Hordeum vulgare F2D355, 40S ribosomal protein S16

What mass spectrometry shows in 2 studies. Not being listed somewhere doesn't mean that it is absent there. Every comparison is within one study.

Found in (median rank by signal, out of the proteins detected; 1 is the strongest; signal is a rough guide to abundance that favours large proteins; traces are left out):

- root [rank 160 of 1900 (1 study)]
- shoot [rank 190 of 1800 (1 study)]
- root tip [rank 760 of 3900 (1 study)]

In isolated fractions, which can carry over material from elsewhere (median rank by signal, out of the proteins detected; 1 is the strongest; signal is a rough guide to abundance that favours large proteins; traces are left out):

- root tip, chromosome-depleted fraction [rank 570 of 4200 (1 study)]
- root tip, chromosomes [rank 860 of 3400 (1 study)]